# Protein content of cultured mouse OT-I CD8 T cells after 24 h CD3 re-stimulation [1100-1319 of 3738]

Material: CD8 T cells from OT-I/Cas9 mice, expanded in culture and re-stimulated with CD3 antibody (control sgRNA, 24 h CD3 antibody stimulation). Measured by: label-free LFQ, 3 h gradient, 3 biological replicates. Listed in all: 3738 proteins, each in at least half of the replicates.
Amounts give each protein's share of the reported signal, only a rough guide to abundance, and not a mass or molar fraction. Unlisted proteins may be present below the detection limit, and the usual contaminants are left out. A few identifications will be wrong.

Rank	Gene name	Protein	Amount (ppm)	Seen in
1100	Puf60	Poly(U)-binding-splicing factor PUF60	100	3/3
1101	Dlat	Dihydrolipoyllysine-residue acetyltransferase component of pyruvate dehydrogenase complex, mitochondrial	100	3/3
1102	Ola1	Obg-like ATPase 1	100	3/3
1103	Nudt9	ADP-ribose pyrophosphatase, mitochondrial	100	3/3
1104	Glg1	Golgi apparatus protein 1	100	3/3
1105	Plekho2	Pleckstrin homology domain-containing family O member 2	99	3/3
1106	Sucla2	Succinate--CoA ligase [ADP-forming] subunit beta, mitochondrial	99	3/3
1107	Cdkn2a	Tumor suppressor ARF	99	3/3
1108	Mix23	Protein MIX23	99	3/3
1109	Rpf2	Ribosome production factor 2 homolog	99	3/3
1110	M6pr	Cation-dependent mannose-6-phosphate receptor	99	3/3
1111	Sh3glb1	Endophilin-B1	99	3/3
1112	Farsa	Phenylalanine--tRNA ligase alpha subunit	99	3/3
1113	Nmi	N-myc-interactor	99	3/3
1114	Mmut	Methylmalonyl-CoA mutase, mitochondrial	98	3/3
1115	Rin3	Ras and Rab interactor 3	98	3/3
1116	Mfap1b/Mfap1a	Microfibrillar-associated protein 1B	98	3/3
1117	Frg1	Protein FRG1	98	3/3
1118	Add1	Alpha-adducin	98	3/3
1119	Nvl	Nuclear valosin-containing protein-like	97	3/3
1120	Tor1aip1	Torsin-1A-interacting protein 1	97	3/3
1121	Timm8a1	Mitochondrial import inner membrane translocase subunit Tim8 A	97	3/3
1122	Grk2	Beta-adrenergic receptor kinase 1	97	3/3
1123	Kif2a	Kinesin-like protein KIF2A	97	3/3
1124	Smap	Small acidic protein	97	3/3
1125	Msh6	DNA mismatch repair protein Msh6	96	3/3
1126	Fth1	Ferritin heavy chain	96	3/3
1127	Prrc2a	Protein PRRC2A	96	3/3
1128	Ppan	Suppressor of SWI4 1 homolog	96	3/3
1129	Ubxn1	UBX domain-containing protein 1	96	3/3
1130	Ccdc47	PAT complex subunit CCDC47	96	3/3
1131	Rab8a	Ras-related protein Rab-8A	96	3/3
1132	Chordc1	Cysteine and histidine-rich domain-containing protein 1	96	3/3
1133	Timm8b	Mitochondrial import inner membrane translocase subunit Tim8 B	96	3/3
1134	Srpra	Signal recognition particle receptor subunit alpha	95	3/3
1135	Rbbp6	E3 ubiquitin-protein ligase RBBP6	95	3/3
1136	Tmed9	Transmembrane emp24 domain-containing protein 9	95	3/3
1137	Magoh/Magohb	Protein mago nashi homolog	95	3/3
1138	Atp2b1	Plasma membrane calcium-transporting ATPase 1	95	3/3
1139	Snx5	Sorting nexin-5	95	3/3
1140	Rexo4	RNA exonuclease 4	95	3/3
1141	Pycr3	Pyrroline-5-carboxylate reductase 3	94	3/3
1142	Metap1	Methionine aminopeptidase 1	94	3/3
1143	Adss2	Adenylosuccinate synthetase isozyme 2	94	3/3
1144	Lrpprc	Leucine-rich PPR motif-containing protein, mitochondrial	94	3/3
1145	Lsm6	U6 snRNA-associated Sm-like protein LSm6	94	3/3
1146	Ripk3	Receptor-interacting serine/threonine-protein kinase 3	94	3/3
1147	Hmox2	Heme oxygenase 2	94	3/3
1148	Git2	ARF GTPase-activating protein GIT2	94	3/3
1149	Sh3gl1	Endophilin-A2	94	3/3
1150	Gnb1	Guanine nucleotide-binding protein G(I)/G(S)/G(T) subunit beta-1	94	3/3
1151	Crocc	Rootletin	94	3/3
1152	Ttc1	Tetratricopeptide repeat protein 1	93	3/3
1153	Ube2v2	Ubiquitin-conjugating enzyme E2 variant 2	93	3/3
1154	Uchl5	Ubiquitin carboxyl-terminal hydrolase isozyme L5	93	3/3
1155	Ankrd44	Serine/threonine-protein phosphatase 6 regulatory ankyrin repeat subunit B	93	3/3
1156	Aatf	Protein AATF	93	3/3
1157	Gsto1	Glutathione S-transferase omega-1	92	3/3
1158	Ndufs6	NADH dehydrogenase [ubiquinone] iron-sulfur protein 6, mitochondrial	92	3/3
1159	Vapb	Vesicle-associated membrane protein-associated protein B	92	3/3
1160	Uqcrb	Cytochrome b-c1 complex subunit 7	92	3/3
1161	Camk4	Calcium/calmodulin-dependent protein kinase type IV	92	3/3
1162	Luc7l3	Luc7-like protein 3	92	3/3
1163	Sp100	Nuclear autoantigen Sp-100	91	3/3
1164	Ipo7	Importin-7	91	3/3
1165	Fh	Fumarate hydratase, mitochondrial	91	3/3
1166	Mndal	Myeloid cell nuclear differentiation antigen-like protein	91	3/3
1167	Rpa1	Replication protein A 70 kDa DNA-binding subunit	91	3/3
1168	Npm3	Nucleoplasmin-3	91	3/3
1169	Mical1	[F-actin]-monooxygenase MICAL1	91	3/3
1170	Ndufa8	NADH dehydrogenase [ubiquinone] 1 alpha subcomplex subunit 8	91	3/3
1171	Zranb2	Zinc finger Ran-binding domain-containing protein 2	90	3/3
1172	Tubb2a	Tubulin beta-2A chain	90	3/3
1173	Tnfrsf8	Tumor necrosis factor receptor superfamily member 8	90	3/3
1174	Gatd3	Glutamine amidotransferase-like class 1 domain-containing protein 3, mitochondrial	90	3/3
1175	Cwc15	Spliceosome-associated protein CWC15 homolog	89	3/3
1176	Dpp3	Dipeptidyl peptidase 3	89	3/3
1177	Timm9	Mitochondrial import inner membrane translocase subunit Tim9	89	3/3
1178	Ogfr	Opioid growth factor receptor	89	3/3
1179	Atp6v1a	V-type proton ATPase catalytic subunit A	89	3/3
1180	Prdx3	Thioredoxin-dependent peroxide reductase, mitochondrial	89	3/3
1181	Dync1li1	Cytoplasmic dynein 1 light intermediate chain 1	89	3/3
1182	Afg2a	ATPase family gene 2 protein homolog A	89	3/3
1183	Myef2	Myelin expression factor 2	88	3/3
1184	Snrpc	U1 small nuclear ribonucleoprotein C	88	3/3
1185	Ahctf1	Protein ELYS	88	3/3
1186	Map1s	Microtubule-associated protein 1S	88	3/3
1187	Uchl1	Ubiquitin carboxyl-terminal hydrolase isozyme L1	88	3/3
1188	Tgm2	Protein-glutamine gamma-glutamyltransferase 2	88	3/3
1189	Ubl5	Ubiquitin-like protein 5	88	3/3
1190	Pacsin2	Protein kinase C and casein kinase substrate in neurons protein 2	88	3/3
1191	Sfr1	Swi5-dependent recombination DNA repair protein 1 homolog	88	3/3
1192	Trir	Telomerase RNA component interacting RNase	88	3/3
1193	Rhog	Rho-related GTP-binding protein RhoG	87	3/3
1194	Creld2	Protein disulfide isomerase Creld2	87	3/3
1195	Copg1	Coatomer subunit gamma-1	87	3/3
1196	Wdr46	WD repeat-containing protein 46	87	3/3
1197	Ifi35	Interferon-induced 35 kDa protein homolog	87	3/3
1198	Ssrp1	FACT complex subunit SSRP1	87	3/3
1199	Cisd1	CDGSH iron-sulfur domain-containing protein 1	87	3/3
1200	Ablim1	Actin-binding LIM protein 1	86	3/3
1201	Lnpep	Leucyl-cystinyl aminopeptidase	86	3/3
1202	Atp1b3	Sodium/potassium-transporting ATPase subunit beta-3	86	3/3
1203	Ptpn18	Tyrosine-protein phosphatase non-receptor type 18	86	3/3
1204	Ncaph	Condensin complex subunit 2	85	3/3
1205	Adh5	Alcohol dehydrogenase class-3	85	3/3
1206	Psma4	Proteasome subunit alpha type-4	85	3/3
1207	Ide	Insulin-degrading enzyme	85	3/3
1208	Ndufv1	NADH dehydrogenase [ubiquinone] flavoprotein 1, mitochondrial	85	3/3
1209	Basp1	Brain acid soluble protein 1	85	3/3
1210	Sf3b6	Splicing factor 3B subunit 6	85	3/3
1211	Ccar1	Cell division cycle and apoptosis regulator protein 1	85	3/3
1212	Gls	Glutaminase kidney isoform, mitochondrial	85	3/3
1213	Isyna1	Inositol-3-phosphate synthase 1	85	3/3
1214	Akap13	A-kinase anchor protein 13	85	3/3
1215	Ehd1	EH domain-containing protein 1	85	3/3
1216	Nxf1	Nuclear RNA export factor 1	85	3/3
1217	Noc2l	Nucleolar complex protein 2 homolog	84	3/3
1218	Lck	Proto-oncogene tyrosine-protein kinase LCK	84	3/3
1219	Ctcf	Transcriptional repressor CTCF	84	3/3
1220	Sec62	Translocation protein SEC62	84	3/3
1221	Prpf4	U4/U6 small nuclear ribonucleoprotein Prp4	84	3/3
1222	Ctla2a	Protein CTLA-2-alpha	84	3/3
1223	Krr1	KRR1 small subunit processome component homolog	83	3/3
1224	Ppp1r7	Protein phosphatase 1 regulatory subunit 7	83	3/3
1225	Hip1r	Huntingtin-interacting protein 1-related protein	83	3/3
1226	Shmt1	Serine hydroxymethyltransferase, cytosolic	83	3/3
1227	Rnf114	E3 ubiquitin-protein ligase RNF114	83	3/3
1228	Wdhd1	WD repeat and HMG-box DNA-binding protein 1	83	3/3
1229	Ddx56	Probable ATP-dependent RNA helicase DDX56	83	3/3
1230	Wdr3	WD repeat-containing protein 3	83	3/3
1231	Nucks1	Nuclear ubiquitous casein and cyclin-dependent kinase substrate 1	82	3/3
1232	Sel1l	Protein sel-1 homolog 1	82	3/3
1233	Tap1	Antigen peptide transporter 1	82	3/3
1234	Mbd2	Methyl-CpG-binding domain protein 2	82	3/3
1235	Bicd2	Protein bicaudal D homolog 2	82	3/3
1236	Idh3g	Isocitrate dehydrogenase [NAD] subunit gamma 1, mitochondrial	82	3/3
1237	Wtap	Pre-mRNA-splicing regulator WTAP	82	3/3
1238	Nop53	Ribosome biogenesis protein NOP53	82	3/3
1239	Eml4	Echinoderm microtubule-associated protein-like 4	82	3/3
1240	Rbm26	RNA-binding protein 26	82	3/3
1241	Pdlim2	PDZ and LIM domain protein 2	81	3/3
1242	Mia2	Melanoma inhibitory activity protein 2	81	3/3
1243	Dlst	Dihydrolipoyllysine-residue succinyltransferase component of 2-oxoglutarate dehydrogenase complex, mitochondrial	81	3/3
1244	Thumpd1	THUMP domain-containing protein 1	81	3/3
1245	Xcl1	Lymphotactin	81	3/3
1246	Sdf4	45 kDa calcium-binding protein	81	3/3
1247	Echs1	Enoyl-CoA hydratase, mitochondrial	81	3/3
1248	Ddb1	DNA damage-binding protein 1	81	3/3
1249	Dstn	Destrin	81	3/3
1250	Rab14	Ras-related protein Rab-14	81	3/3
1251	Nup62	Nuclear pore glycoprotein p62	81	3/3
1252	Surf6	Surfeit locus protein 6	80	3/3
1253	Ogdh	2-oxoglutarate dehydrogenase complex component E1	80	3/3
1254	Ppp6r1	Serine/threonine-protein phosphatase 6 regulatory subunit 1	80	3/3
1255	Uqcrh	Cytochrome b-c1 complex subunit 6, mitochondrial	80	3/3
1256	Bcas2	Pre-mRNA-splicing factor SPF27	80	3/3
1257	Pcmt1	Protein-L-isoaspartate(D-aspartate) O-methyltransferase	79	3/3
1258	Rnmt	mRNA cap guanine-N(7) methyltransferase	79	3/3
1259	Ogt	UDP-N-acetylglucosamine--peptide N-acetylglucosaminyltransferase 110 kDa subunit	79	3/3
1260	Bysl	Bystin	79	3/3
1261	Wasf2	Actin-binding protein WASF2	79	3/3
1262	Mydgf	Myeloid-derived growth factor	79	3/3
1263	Rab1a	Ras-related protein Rab-1A	79	3/3
1264	Rab8b	Ras-related protein Rab-8B	79	3/3
1265	Etf1	Eukaryotic peptide chain release factor subunit 1	79	3/3
1266	Lsm4	U6 snRNA-associated Sm-like protein LSm4	78	3/3
1267	Larp7	La-related protein 7	78	3/3
1268	Txndc17	Thioredoxin domain-containing protein 17	78	3/3
1269	Ndufa5	NADH dehydrogenase [ubiquinone] 1 alpha subcomplex subunit 5	78	3/3
1270	Ddx6	Probable ATP-dependent RNA helicase DDX6	78	3/3
1271	Crkl	Crk-like protein	77	3/3
1272	Esd	S-formylglutathione hydrolase	77	3/3
1273	Pin4	Peptidyl-prolyl cis-trans isomerase NIMA-interacting 4	77	3/3
1274	Ppp5c	Serine/threonine-protein phosphatase 5	77	3/3
1275	Hmgb3	High mobility group protein B3	77	3/3
1276	Suz12	Polycomb protein Suz12	77	3/3
1277	Eloa	Elongin-A	77	3/3
1278	Gatad2b	Transcriptional repressor p66-beta	77	3/3
1279	Fip1l1	Pre-mRNA 3'-end-processing factor FIP1	77	3/3
1280	Tgtp1/Tgtp2	T-cell-specific guanine nucleotide triphosphate-binding protein 1	77	3/3
1281	Ifitm3	Interferon-induced transmembrane protein 3	77	3/3
1282	Usp14	Ubiquitin carboxyl-terminal hydrolase 14	77	3/3
1283	Picalm	Phosphatidylinositol-binding clathrin assembly protein	77	3/3
1284	Pxn	Paxillin	76	3/3
1285	Pgls	6-phosphogluconolactonase	76	3/3
1286	Mapk1	Mitogen-activated protein kinase 1	76	3/3
1287	Snrnp40	U5 small nuclear ribonucleoprotein 40 kDa protein	76	3/3
1288	Umps	Uridine 5'-monophosphate synthase	76	3/3
1289	Rpn2	Dolichyl-diphosphooligosaccharide--protein glycosyltransferase subunit 2	76	3/3
1290	Oxsr1	Serine/threonine-protein kinase OSR1	76	3/3
1291	Agfg1	Arf-GAP domain and FG repeat-containing protein 1	76	3/3
1292	Usp38	Ubiquitin carboxyl-terminal hydrolase 38	76	3/3
1293	Nampt	Nicotinamide phosphoribosyltransferase	75	3/3
1294	Zap70	Tyrosine-protein kinase ZAP-70	75	3/3
1295	Dnah3	Dynein axonemal heavy chain 3	75	2/3
1296	Fn1	Fibronectin	75	3/3
1297	Ppie	Peptidyl-prolyl cis-trans isomerase E	75	3/3
1298	Celf1	CUGBP Elav-like family member 1	75	3/3
1299	Rigi	Antiviral innate immune response receptor RIG-I	75	3/3
1300	Rpa2	Replication protein A 32 kDa subunit	75	3/3
1301	Golga3	Golgin subfamily A member 3	74	3/3
1302	Mia3	Transport and Golgi organization protein 1 homolog	74	3/3
1303	Zc3h14	Zinc finger CCCH domain-containing protein 14	74	3/3
1304	Nmt1	Glycylpeptide N-tetradecanoyltransferase 1	74	3/3
1305	Cdk1	Cyclin-dependent kinase 1	74	3/3
1306	Arhgap1	Rho GTPase-activating protein 1	74	3/3
1307	Fam98b	Protein FAM98B	74	3/3
1308	Qdpr	Dihydropteridine reductase	73	3/3
1309	Nsa2	Ribosome biogenesis protein NSA2 homolog	73	3/3
1310	Chmp2a	Charged multivesicular body protein 2a	73	3/3
1311	Glrx5	Glutaredoxin-related protein 5, mitochondrial	73	3/3
1312	Sting1	Stimulator of interferon genes protein	73	3/3
1313	Golga2	Golgin subfamily A member 2	73	3/3
1314	Eif3k	Eukaryotic translation initiation factor 3 subunit K	73	3/3
1315	Hsd17b12	Very-long-chain 3-oxoacyl-CoA reductase	73	3/3
1316	Rnf40	E3 ubiquitin-protein ligase BRE1B	73	3/3
1317	Fam136a	Protein FAM136A	73	3/3
1318	Dynll1	Dynein light chain 1, cytoplasmic	73	3/3
1319	Ppig	Peptidyl-prolyl cis-trans isomerase G	72	3/3